HEL2 Epididymis luminal protein 2, Homo sapiens

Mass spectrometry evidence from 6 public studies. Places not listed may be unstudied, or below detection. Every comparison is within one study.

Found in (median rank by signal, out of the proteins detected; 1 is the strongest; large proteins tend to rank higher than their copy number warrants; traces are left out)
  coronary artery smooth muscle cells  #38 of 3600 (2 studies, 38 to 39)
  hTERT-BJ-5ta fibroblasts  #71 of 2300 (1 study)
  liver microtissues  #120 of 1300 (1 study)
  mitral valve  #160 of 780 (1 study)

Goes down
  interleukin-4 (M2a polarisation) vs M-CSF-only control [surface proteins of human monocyte-derived macrophages differentiated in culture from CD14+ blood monocytes]: 1.7-fold (n=2)